== Tango4 (Pleiotropic regulator 1), Drosophila melanogaster ==

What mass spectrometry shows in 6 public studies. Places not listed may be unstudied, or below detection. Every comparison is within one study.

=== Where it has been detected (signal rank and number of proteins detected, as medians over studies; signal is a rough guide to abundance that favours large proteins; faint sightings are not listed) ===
  S2R+ cells: #1700 of 4200 (1 study)
  head: #2700 of 5800 (2 studies, 2500 to 2900)
  prepupa: #3800 of 6900 (1 study)

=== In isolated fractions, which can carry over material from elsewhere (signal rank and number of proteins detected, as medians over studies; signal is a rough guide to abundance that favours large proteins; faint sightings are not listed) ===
  embryo, nucleus: #440 of 3600 (1 study)

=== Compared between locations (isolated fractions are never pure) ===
  jump muscle vs flight muscle [Drosophila melanogaster]: 2.3-fold lower (n=2)